== D-alanyl-D-alanine carboxypeptidase DacA (dacA), Bacillus subtilis [P08750] ==

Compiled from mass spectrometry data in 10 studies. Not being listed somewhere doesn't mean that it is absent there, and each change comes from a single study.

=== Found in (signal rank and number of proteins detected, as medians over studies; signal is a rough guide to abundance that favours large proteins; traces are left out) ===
• pellicle biofilm	#380 of 2500 (1 study)
• cultured cells	#340 of 1700 (7 studies, 260 to 720)
• spores	#480 of 1300 (1 study)

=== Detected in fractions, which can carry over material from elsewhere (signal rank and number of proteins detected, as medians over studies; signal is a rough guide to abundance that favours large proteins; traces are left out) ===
• cultured cells, cytosol	#310 of 1100 (1 study)
• cultured cells, soluble fraction	#500 of 1700 (1 study)

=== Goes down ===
• Bacillus subtilis PY79 cells with clean deletion of rsbRA-rsbS and all other stressosome components | 3% ethanol (60 min) vs untreated, in stressosome deletion strain | 2.1x (n=3)
• Bacillus subtilis PY79 cells with stop codons in rsbRA and rsbS and deletion of other stressosome components | 3% ethanol (60 min) vs untreated, in rsbRA/rsbS stop-codon strain | 2.1x (n=3)
• pellicle biofilm of Bacillus subtilis NCIB 3610 | 20 h vs 8 h of biofilm growth | 2.6x (n=3)
• pellicle biofilm of Bacillus subtilis NCIB 3610 | 32 h vs 8 h of biofilm growth | 2.5x (n=3)